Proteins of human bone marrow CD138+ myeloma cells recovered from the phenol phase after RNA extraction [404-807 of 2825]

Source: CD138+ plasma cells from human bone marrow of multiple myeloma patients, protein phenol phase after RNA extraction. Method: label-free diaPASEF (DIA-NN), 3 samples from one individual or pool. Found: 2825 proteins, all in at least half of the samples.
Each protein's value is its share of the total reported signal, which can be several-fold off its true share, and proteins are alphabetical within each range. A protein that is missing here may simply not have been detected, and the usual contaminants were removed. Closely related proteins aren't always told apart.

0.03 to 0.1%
gene,protein id,name
ACAA2,P42765,"3-ketoacyl-CoA thiolase, mitochondrial"
ACBD3,Q9H3P7,Golgi resident protein GCP60
ACP1,P24666,Low molecular weight phosphotyrosine protein phosphatase
ACTBL2,Q562R1,Beta-actin-like protein 2
ACTC1,P68032,"Actin, alpha cardiac muscle 1"
ACTN4,O43707,Alpha-actinin-4
ADRM1,Q16186,Proteasomal ubiquitin receptor ADRM1
AKR1A1,P14550,Aldo-keto reductase family 1 member A1
ANXA5,P08758,Annexin A5
ANXA6,P08133,Annexin A6
AP3D1,O14617,AP-3 complex subunit delta-1
ARCN1,P48444,Coatomer subunit delta
ARHGDIB,P52566,Rho GDP-dissociation inhibitor 2
ARPC3,O15145,Actin-related protein 2/3 complex subunit 3
ASAH1,Q13510,Acid ceramidase
ASS1,P00966,Argininosuccinate synthase
ATP5F1E,P56381,"ATP synthase F(1) complex subunit epsilon, mitochondrial"
ATP6V1G1,O75348,V-type proton ATPase subunit G 1
BACC1,Q8IXM2,BPTF-associated chromatin complex component 1
BAX,Q07812,Apoptosis regulator BAX
BCAP31,P51572,B-cell receptor-associated protein 31
BCLAF1,Q9NYF8,Bcl-2-associated transcription factor 1
BLTP3A,Q6BDS2,Bridge-like lipid transfer protein family member 3A
BOLA2,Q9H3K6,BolA-like protein 2
BTF3L4,Q96K17,Transcription factor BTF3 homolog 4
CA1,P00915,Carbonic anhydrase 1
CALM1,P0DP23,Calmodulin-1
CALU,O43852,Calumenin
CAMP,P49913,Cathelicidin antimicrobial peptide
CARS1,P49589,"Cysteine--tRNA ligase, cytoplasmic"
CAST,P20810,Calpastatin
CAT,P04040,Catalase
CCDC47,Q96A33,PAT complex subunit CCDC47
CCT8,P50990,T-complex protein 1 subunit theta
CLPP,Q16740,"ATP-dependent Clp protease proteolytic subunit, mitochondrial"
CLTC,Q00610,Clathrin heavy chain 1
CMPK1,P30085,UMP-CMP kinase
CNPY3,Q9BT09,Protein canopy homolog 3
COPG1,Q9Y678,Coatomer subunit gamma-1
COX7A2,P14406,"Cytochrome c oxidase subunit 7A2, mitochondrial"
CPT1A,P50416,"Carnitine O-palmitoyltransferase 1, liver isoform"
CTSB,P07858,Cathepsin B
CTSZ,Q9UBR2,Cathepsin Z
CYBB,P04839,NADPH oxidase 2
CYC1,P08574,"Cytochrome c1, heme protein, mitochondrial"
DBI,P07108,Acyl-CoA-binding protein
DYNLRB1,Q9NP97,Dynein light chain roadblock-type 1
EDF1,O60869,Endothelial differentiation-related factor 1
EIF4H,Q15056,Eukaryotic translation initiation factor 4H
EMD,P50402,Emerin
EPX,P11678,Eosinophil peroxidase
ERP44,Q9BS26,Endoplasmic reticulum resident protein 44
ETFB,P38117,Electron transfer flavoprotein subunit beta
FARSA,Q9Y285,Phenylalanine--tRNA ligase alpha subunit
FAU,P62861,Ubiquitin-like FUBI-ribosomal protein eS30 fusion protein
FLNB,O75369,Filamin-B
FUBP1,Q96AE4,Far upstream element-binding protein 1
G3BP1,Q13283,Ras GTPase-activating protein-binding protein 1
GALNT2,Q10471,Polypeptide N-acetylgalactosaminyltransferase 2
GAR1,Q9NY12,H/ACA ribonucleoprotein complex subunit 1
GARS1,P41250,Glycine--tRNA ligase
GFPT1,Q06210,Glutamine--fructose-6-phosphate aminotransferase [isomerizing] 1
GMDS,O60547,"GDP-mannose 4,6 dehydratase"
GMFG,O60234,Glia maturation factor gamma
GNG7,O60262,Guanine nucleotide-binding protein G(I)/G(S)/G(O) subunit gamma-7
GOLGA2,Q08379,Golgin subfamily A member 2
GSN,P06396,Gelsolin
HDGF,P51858,Hepatoma-derived growth factor
HMGN4,O00479,High mobility group nucleosome-binding domain-containing protein 4
HNRNPA0,Q13151,Heterogeneous nuclear ribonucleoprotein A0
HNRNPAB,Q99729,Heterogeneous nuclear ribonucleoprotein A/B
HNRNPF,P52597,Heterogeneous nuclear ribonucleoprotein F
HNRNPUL2,Q1KMD3,Heterogeneous nuclear ribonucleoprotein U-like protein 2
HSP90AB3P,Q58FF7,Putative heat shock protein HSP 90-beta-3
IDH2,P48735,"Isocitrate dehydrogenase [NADP], mitochondrial"
IGHV5-51,A0A0C4DH38,Immunoglobulin heavy variable 5-51
ILF3,Q12906,Interleukin enhancer-binding factor 3
KARS1,Q15046,Lysine--tRNA ligase
KGD4,P82909,Alpha-ketoglutarate dehydrogenase component 4
LAP3,P28838,Cytosol aminopeptidase
LMNB1,P20700,Lamin-B1
LTA4H,P09960,Leukotriene A-4 hydrolase
MACROH2A1,O75367,Core histone macro-H2A.1
MAGT1,Q9H0U3,Dolichyl-diphosphooligosaccharide--protein glycosyltransferase subunit MAGT1
MAN2B1,O00754,Lysosomal alpha-mannosidase
MAPRE1,Q15691,Microtubule-associated protein RP/EB family member 1
MATR3,P43243,Matrin-3
MCEE,Q96PE7,"Methylmalonyl-CoA epimerase, mitochondrial"
MMUT,P22033,"Methylmalonyl-CoA mutase, mitochondrial"
MPHOSPH10,O00566,U3 small nucleolar ribonucleoprotein protein MPP10
MPP1,Q00013,55 kDa erythrocyte membrane protein
MYDGF,Q969H8,Myeloid-derived growth factor
MYL12B,O14950,Myosin regulatory light chain 12B
MYO6,Q9UM54,Unconventional myosin-VI
NARS1,O43776,"Asparagine--tRNA ligase, cytoplasmic"
NDUFA7,O95182,NADH dehydrogenase [ubiquinone] 1 alpha subcomplex subunit 7
NDUFV2,P19404,"NADH dehydrogenase [ubiquinone] flavoprotein 2, mitochondrial"
NIPSNAP1,Q9BPW8,Protein NipSnap homolog 1
NME1,P15531,Nucleoside diphosphate kinase A
NOP58,Q9Y2X3,Nucleolar protein 58
NSFL1C,Q9UNZ2,NSFL1 cofactor p47
PABPC4,Q13310,Polyadenylate-binding protein 4
PABPN1,Q86U42,Polyadenylate-binding protein 2
PCBP2,Q15366,Poly(rC)-binding protein 2
PHB1,P35232,Prohibitin 1
PHPT1,Q9NRX4,14 kDa phosphohistidine phosphatase
PKM,P14618,Pyruvate kinase PKM
POGLUT1,Q8NBL1,Protein O-glucosyltransferase 1
PPA2,Q9H2U2,"Inorganic pyrophosphatase 2, mitochondrial"
PPIF,P30405,"Peptidyl-prolyl cis-trans isomerase F, mitochondrial"
PPP5C,P53041,Serine/threonine-protein phosphatase 5
PRDX6,P30041,Peroxiredoxin-6
PRKAR2A,P13861,cAMP-dependent protein kinase type II-alpha regulatory subunit
PSMD9,O00233,26S proteasome non-ATPase regulatory subunit 9
PURA,Q00577,Transcriptional activator protein Pur-alpha
RAB1A,P62820,Ras-related protein Rab-1A
RAB7A,P51149,Ras-related protein Rab-7a
RALY,Q9UKM9,RNA-binding protein Raly
RANBP1,P43487,Ran-specific GTPase-activating protein
RAP1A,P62834,Ras-related protein Rap-1A
RAP2B,P61225,Ras-related protein Rap-2b
RBM14,Q96PK6,RNA-binding protein 14
RBMX,P38159,"RNA-binding motif protein, X chromosome"
RCN1,Q15293,Reticulocalbin-1
RPL15,P61313,Large ribosomal subunit protein eL15
RPL35A,P18077,Large ribosomal subunit protein eL33
RPL39,P62891,Large ribosomal subunit protein eL39
RPS2,P15880,Small ribosomal subunit protein uS5
SAFB,Q15424,Scaffold attachment factor B1
SEC24C,P53992,Protein transport protein Sec24C
SEC62,Q99442,Translocation protein SEC62
SEL1L,Q9UBV2,Protein sel-1 homolog 1
SEPTIN2,Q15019,Septin-2
SF3B5,Q9BWJ5,Splicing factor 3B subunit 5
SH3GLB1,Q9Y371,Endophilin-B1
SH3GLB2,Q9NR46,Endophilin-B2
SLC1A5,Q15758,Neutral amino acid transporter B(0)
SLC25A3,Q00325,Solute carrier family 25 member 3
SLC38A10,Q9HBR0,Solute carrier family 38 member 10
SNRPD3,P62318,Small nuclear ribonucleoprotein Sm D3
SPTBN1,Q01082,"Spectrin beta chain, non-erythrocytic 1"
SRPRA,P08240,Signal recognition particle receptor subunit alpha
SRSF6,Q13247,Serine/arginine-rich splicing factor 6
SSB,P05455,Lupus La protein
SSR1,P43307,Translocon-associated protein subunit alpha
SUMO1,P63165,Small ubiquitin-related modifier 1
TAP1,Q03518,Antigen peptide transporter 1
TBCA,O75347,Tubulin-specific chaperone A
TCEAL3,Q969E4,Transcription elongation factor A protein-like 3
TIMM10,P62072,Mitochondrial import inner membrane translocase subunit Tim10
TM9SF3,Q9HD45,Transmembrane 9 superfamily member 3
TMEM205,Q6UW68,Transmembrane protein 205
TMPO,P42167,"Lamina-associated polypeptide 2, isoforms beta/gamma"
TMX1,Q9H3N1,Thioredoxin-related transmembrane protein 1
TOMM6,Q96B49,Mitochondrial import receptor subunit TOM6 homolog
TUBB4A,P04350,Tubulin beta-4A chain
TUFM,P49411,"Elongation factor Tu, mitochondrial"
U2AF1,Q01081,Splicing factor U2AF 35 kDa subunit
UBE2V2,Q15819,Ubiquitin-conjugating enzyme E2 variant 2
UQCRB,P14927,Cytochrome b-c1 complex subunit 7
UQCRC1,P31930,"Cytochrome b-c1 complex subunit 1, mitochondrial"
UQCRFS1,P47985,"Cytochrome b-c1 complex subunit Rieske, mitochondrial"
USO1,O60763,General vesicular transport factor p115
VAPA,Q9P0L0,Vesicle-associated membrane protein-associated protein A
VASP,P50552,Vasodilator-stimulated phosphoprotein
VDAC2,P45880,Non-selective voltage-gated ion channel VDAC2
VPS4B,O75351,Vacuolar protein sorting-associated protein 4B
XRCC5,P13010,X-ray repair cross-complementing protein 5
XRCC6,P12956,X-ray repair cross-complementing protein 6

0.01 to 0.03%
gene,protein id,name
AARS1,P49588,"Alanine--tRNA ligase, cytoplasmic"
ACADM,P11310,"Medium-chain specific acyl-CoA dehydrogenase, mitochondrial"
ACOT13,Q9NPJ3,Acyl-coenzyme A thioesterase 13
ACTR2,P61160,Actin-related protein 2
ADAR,P55265,Double-stranded RNA-specific adenosine deaminase
AHCY,P23526,Adenosylhomocysteinase
AIMP1,Q12904,Aminoacyl tRNA synthase complex-interacting multifunctional protein 1
AIP,O00170,AH receptor-interacting protein
AK3,Q9UIJ7,"GTP:AMP phosphotransferase AK3, mitochondrial"
ALYREF,Q86V81,THO complex subunit 4
ANP32B,Q92688,Acidic leucine-rich nuclear phosphoprotein 32 family member B
ANXA11,P50995,Annexin A11
ANXA4,P09525,Annexin A4
APEH,P13798,Acylamino-acid-releasing enzyme
APOA2,P02652,Apolipoprotein A-II
ARPC1B,O15143,Actin-related protein 2/3 complex subunit 1B
ATIC,P31939,Bifunctional purine biosynthesis protein ATIC
BTF3,P20290,Transcription factor BTF3
CAPZB,P47756,F-actin-capping protein subunit beta
CCDC124,Q96CT7,Coiled-coil domain-containing protein 124
CCS,O14618,Copper chaperone for superoxide dismutase
CCT5,P48643,T-complex protein 1 subunit epsilon
CDC37,Q16543,Hsp90 co-chaperone Cdc37
CDK12,Q9NYV4,Cyclin-dependent kinase 12
CHCHD3,Q9NX63,MICOS complex subunit MIC19
CHCHD7,Q9BUK0,Coiled-coil-helix-coiled-coil-helix domain-containing protein 7
CHMP4B,Q9H444,Charged multivesicular body protein 4b
CHTOP,Q9Y3Y2,Chromatin target of PRMT1 protein
CLINT1,Q14677,Clathrin interactor 1
CLTA,P09496,Clathrin light chain A
CLTB,P09497,Clathrin light chain B
CMC1,Q7Z7K0,COX assembly mitochondrial protein homolog
CNDP2,Q96KP4,Cytosolic non-specific dipeptidase
COX6C,P09669,Cytochrome c oxidase subunit 6C
CSRP1,P21291,Cysteine and glycine-rich protein 1
CTSD,P07339,Cathepsin D
CTSS,P25774,Cathepsin S
CTTN,Q14247,Src substrate cortactin
CYBA,P13498,Cytochrome b-245 light chain
DBNL,Q9UJU6,Drebrin-like protein
DDRGK1,Q96HY6,DDRGK domain-containing protein 1
DDX39B,Q13838,Spliceosome RNA helicase DDX39B
DDX5,P17844,Probable ATP-dependent RNA helicase DDX5
DEFA3,P59666,Neutrophil defensin 3
DERL1,Q9BUN8,Derlin-1
DKC1,O60832,H/ACA ribonucleoprotein complex subunit DKC1
DLD,P09622,"Dihydrolipoyl dehydrogenase, mitochondrial"
DNAJA1,P31689,DnaJ homolog subfamily A member 1
DNAJC3,Q13217,DnaJ homolog subfamily C member 3
DNPH1,O43598,5-hydroxymethyl-dUMP N-hydrolase
DYNLL1,P63167,"Dynein light chain 1, cytoplasmic"
ECHS1,P30084,"Enoyl-CoA hydratase, mitochondrial"
EEF1E1,O43324,Eukaryotic translation elongation factor 1 epsilon-1
EHD1,Q9H4M9,EH domain-containing protein 1
EIF1,P41567,Eukaryotic translation initiation factor 1
EIF2S2,P20042,Eukaryotic translation initiation factor 2 subunit 2
EIF2S3,P41091,Eukaryotic translation initiation factor 2 subunit 3
EIF3C,Q99613,Eukaryotic translation initiation factor 3 subunit C
EIF3D,O15371,Eukaryotic translation initiation factor 3 subunit D
EIF3I,Q13347,Eukaryotic translation initiation factor 3 subunit I
EIF3J,O75822,Eukaryotic translation initiation factor 3 subunit J
EIF4A1,P60842,Eukaryotic initiation factor 4A-I
EIF4E,P06730,Eukaryotic translation initiation factor 4E
EMC10,Q5UCC4,ER membrane protein complex subunit 10
ENO2,P09104,Gamma-enolase
ERO1A,Q96HE7,ERO1-like protein alpha
ESYT1,Q9BSJ8,Extended synaptotagmin-1
EVI2B,P34910,Protein EVI2B
EWSR1,Q01844,RNA-binding protein EWS
FAM136A,Q96C01,Protein FAM136A
FAM3C,Q92520,Protein FAM3C
FBP1,P09467,"Fructose-1,6-bisphosphatase 1"
FECH,P22830,"Ferrochelatase, mitochondrial"
FERMT3,Q86UX7,Fermitin family homolog 3
FGB,P02675,Fibrinogen beta chain
FGG,P02679,Fibrinogen gamma chain
FHL1,Q13642,Four and a half LIM domains protein 1
FKBP3,Q00688,Peptidyl-prolyl cis-trans isomerase FKBP3
GALT,P07902,Galactose-1-phosphate uridylyltransferase
GATD3B,A0A0B4J2D5,
GLG1,Q92896,Golgi apparatus protein 1
GLOD4,Q9HC38,Glyoxalase domain-containing protein 4
GLUD1,P00367,"Glutamate dehydrogenase 1, mitochondrial"
GMPPA,Q96IJ6,Mannose-1-phosphate guanylyltransferase regulatory subunit alpha
GOLGA5,Q8TBA6,Golgin subfamily A member 5
GOSR1,O95249,Golgi SNAP receptor complex member 1
GOT1,P17174,"Aspartate aminotransferase, cytoplasmic"
GOT2,P00505,"Aspartate aminotransferase, mitochondrial"
GP1BB,P13224,Platelet glycoprotein Ib beta chain
GPI,P06744,Glucose-6-phosphate isomerase
GPX1,P07203,Glutathione peroxidase 1
GSTK1,Q9Y2Q3,Glutathione S-transferase kappa 1
HADHB,P55084,"Trifunctional enzyme subunit beta, mitochondrial"
HERPUD1,Q15011,Homocysteine-responsive endoplasmic reticulum-resident ubiquitin-like domain member 1 protein
HNRNPH3,P31942,Heterogeneous nuclear ribonucleoprotein H3
HNRNPUL1,Q9BUJ2,Heterogeneous nuclear ribonucleoprotein U-like protein 1
IDH1,O75874,Isocitrate dehydrogenase [NADP] cytoplasmic
IL16,Q14005,Pro-interleukin-16
IRF4,Q15306,Interferon regulatory factor 4
ITGB1,P05556,Integrin beta-1
KIAA1217,Q5T5P2,Sickle tail protein homolog
KIF5B,P33176,Kinesin-1 heavy chain
KPNB1,Q14974,Importin subunit beta-1
LAMP1,P11279,Lysosome-associated membrane glycoprotein 1
LCP1,P13796,Plastin-2
LMAN2,Q12907,Vesicular integral-membrane protein VIP36
LSM4,Q9Y4Z0,U6 snRNA-associated Sm-like protein LSm4
LUC7L2,Q9Y383,Putative RNA-binding protein Luc7-like 2
LZTFL1,Q9NQ48,Leucine zipper transcription factor-like protein 1
MACROD1,Q9BQ69,ADP-ribose glycohydrolase MACROD1
MECP2,P51608,Methyl-CpG-binding protein 2
MIA2,Q96PC5,Melanoma inhibitory activity protein 2
MIA3,Q5JRA6,Transport and Golgi organization protein 1 homolog
MIX23,Q4VC31,Protein MIX23
MMP9,P14780,Matrix metalloproteinase-9
MNDA,P41218,Myeloid cell nuclear differentiation antigen
MPI,P34949,Mannose-6-phosphate isomerase
MRPL12,P52815,Large ribosomal subunit protein bL12m
MRPL41,Q8IXM3,Large ribosomal subunit protein mL41
MRPS18B,Q9Y676,Small ribosomal subunit protein mS40
NCLN,Q969V3,BOS complex subunit NCLN
NDUFAF2,Q8N183,NADH dehydrogenase [ubiquinone] 1 alpha subcomplex assembly factor 2
NDUFB4,O95168,NADH dehydrogenase [ubiquinone] 1 beta subcomplex subunit 4
NDUFB6,O95139,NADH dehydrogenase [ubiquinone] 1 beta subcomplex subunit 6
NDUFS3,O75489,"NADH dehydrogenase [ubiquinone] iron-sulfur protein 3, mitochondrial"
NDUFS4,O43181,"NADH dehydrogenase [ubiquinone] iron-sulfur protein 4, mitochondrial"
NES,P48681,Nestin
NHERF1,O14745,Na(+)/H(+) exchange regulatory cofactor NHE-RF1
NHLRC2,Q8NBF2,NHL repeat-containing protein 2
NOLC1,Q14978,Nucleolar and coiled-body phosphoprotein 1
NOMO1,Q15155,BOS complex subunit NOMO1
NOP56,O00567,Nucleolar protein 56
NPEPPS,P55786,Puromycin-sensitive aminopeptidase
NUCB1,Q02818,Nucleobindin-1
NUCKS1,Q9H1E3,Nuclear ubiquitous casein and cyclin-dependent kinase substrate 1
NUP214,P35658,Nuclear pore complex protein Nup214
PA2G4,Q9UQ80,Proliferation-associated protein 2G4
PAFAH1B2,P68402,Platelet-activating factor acetylhydrolase IB subunit alpha2
PALM2AKAP2,Q9Y2D5,PALM2-AKAP2 fusion protein
PCMT1,P22061,Protein-L-isoaspartate(D-aspartate) O-methyltransferase
PDAP1,Q13442,28 kDa heat- and acid-stable phosphoprotein
PDCD6IP,Q8WUM4,Programmed cell death 6-interacting protein
PDHB,P11177,"Pyruvate dehydrogenase E1 component subunit beta, mitochondrial"
PDXDC1,Q6P996,Pyridoxal-dependent decarboxylase domain-containing protein 1
PFDN1,O60925,Prefoldin subunit 1
PFKL,P17858,"ATP-dependent 6-phosphofructokinase, liver type"
PFN2,P35080,Profilin-2
PGRMC1,O00264,Membrane-associated progesterone receptor component 1
PHF5A,Q7RTV0,PHD finger-like domain-containing protein 5A
PLEK,P08567,Pleckstrin
PLIN3,O60664,Perilipin-3
PPP1R2,P41236,Protein phosphatase inhibitor 2
PREB,Q9HCU5,Guanine nucleotide-exchange factor SEC12
PRG2,P13727,Bone marrow proteoglycan
PRKCD,Q05655,Protein kinase C delta type
PRKD2,Q9BZL6,Serine/threonine-protein kinase D2
PRKDC,P78527,DNA-dependent protein kinase catalytic subunit
PSIP1,O75475,PC4 and SFRS1-interacting protein
PSMA1,P25786,Proteasome subunit alpha type-1
PSMA7,O14818,Proteasome subunit alpha type-7
PSMC3,P17980,26S proteasome regulatory subunit 6A
PSMD1,Q99460,26S proteasome non-ATPase regulatory subunit 1
PSMD4,P55036,26S proteasome non-ATPase regulatory subunit 4
PSME2,Q9UL46,Proteasome activator complex subunit 2
PSME3,P61289,Proteasome activator complex subunit 3
RBM39,Q14498,RNA-binding protein 39
RNPS1,Q15287,RNA-binding protein with serine-rich domain 1
RPA3,P35244,Replication protein A 14 kDa subunit
RPL30,P62888,Large ribosomal subunit protein eL30
RPL36A,P83881,Large ribosomal subunit protein eL42
RPL9,P32969,Large ribosomal subunit protein uL6
RPLP0,P05388,Large ribosomal subunit protein uL10
RPS15,P62841,Small ribosomal subunit protein uS19
RPS9,P46781,Small ribosomal subunit protein uS4
RTCB,Q9Y3I0,RNA-splicing ligase RtcB homolog
RUVBL2,Q9Y230,RuvB-like 2
SARNP,P82979,SAP domain-containing ribonucleoprotein
SCRN1,Q12765,Secernin-1
SDF2,Q99470,Stromal cell-derived factor 2
SDF4,Q9BRK5,45 kDa calcium-binding protein
SEC11C,Q9BY50,Signal peptidase complex catalytic subunit SEC11C
SEC16A,O15027,Protein transport protein Sec16A
SEC61G,P60059,Protein transport protein Sec61 subunit gamma
SELENOM,Q8WWX9,Selenoprotein M
SERPINB9,P50453,Serpin B9
SF3A1,Q15459,Splicing factor 3A subunit 1
SLIRP,Q9GZT3,"SRA stem-loop-interacting RNA-binding protein, mitochondrial"
SNAP23,O00161,Synaptosomal-associated protein 23
SNRNP70,P08621,U1 small nuclear ribonucleoprotein 70 kDa
SNRPC,P09234,U1 small nuclear ribonucleoprotein C
SNRPF,P62306,Small nuclear ribonucleoprotein F
SPTAN1,Q13813,"Spectrin alpha chain, non-erythrocytic 1"
SRI,P30626,Sorcin
SRP19,P09132,Signal recognition particle 19 kDa protein
SRP54,P61011,Signal recognition particle subunit SRP54
SRRM2,Q9UQ35,Serine/arginine repetitive matrix protein 2
SRSF10,O75494,Serine/arginine-rich splicing factor 10
SRSF7,Q16629,Serine/arginine-rich splicing factor 7
SSR4,P51571,Translocon-associated protein subunit delta
ST13,P50502,Hsc70-interacting protein
ST6GAL1,P15907,"Beta-galactoside alpha-2,6-sialyltransferase 1"
STOML2,Q9UJZ1,"Stomatin-like protein 2, mitochondrial"
SUMF2,Q8NBJ7,Inactive C-alpha-formylglycine-generating enzyme 2
SUMO2,P61956,Small ubiquitin-related modifier 2
SYNCRIP,O60506,Heterogeneous nuclear ribonucleoprotein Q
TARDBP,Q13148,TAR DNA-binding protein 43
THYN1,Q9P016,Thymocyte nuclear protein 1
TIMM13,Q9Y5L4,Mitochondrial import inner membrane translocase subunit Tim13
TIMM9,Q9Y5J7,Mitochondrial import inner membrane translocase subunit Tim9
TMEM109,Q9BVC6,Voltage-gated monoatomic cation channel TMEM109
TMEM263,Q8WUH6,Transmembrane protein 263
TMX3,Q96JJ7,Protein disulfide-isomerase TMX3
TOR1AIP1,Q5JTV8,Torsin-1A-interacting protein 1
TPD52L2,O43399,Tumor protein D54
TPM1,P09493,Tropomyosin alpha-1 chain
TPT1,P13693,Translationally-controlled tumor protein
TRA2A,Q13595,Transformer-2 protein homolog alpha
TRIM25,Q14258,E3 ubiquitin/ISG15 ligase TRIM25
TXNDC17,Q9BRA2,Thioredoxin domain-containing protein 17
TXNL1,O43396,Thioredoxin-like protein 1
TYMP,P19971,Thymidine phosphorylase
U2AF2,P26368,Splicing factor U2AF 65 kDa subunit
UBTF,P17480,Nucleolar transcription factor 1
UBXN4,Q92575,UBX domain-containing protein 4
UFC1,Q9Y3C8,Ubiquitin-fold modifier-conjugating enzyme 1
UPF1,Q92900,Regulator of nonsense transcripts 1
USP14,P54578,Ubiquitin carboxyl-terminal hydrolase 14
VAMP8,Q9BV40,Vesicle-associated membrane protein 8
VAPB,O95292,Vesicle-associated membrane protein-associated protein B/C
VCL,P18206,Vinculin
YARS1,P54577,"Tyrosine--tRNA ligase, cytoplasmic"
ZBP1,Q9H171,Z-DNA-binding protein 1
ZNRD2,O60232,Protein ZNRD2
ZRANB2,O95218,Zinc finger Ran-binding domain-containing protein 2
ZYX,Q15942,Zyxin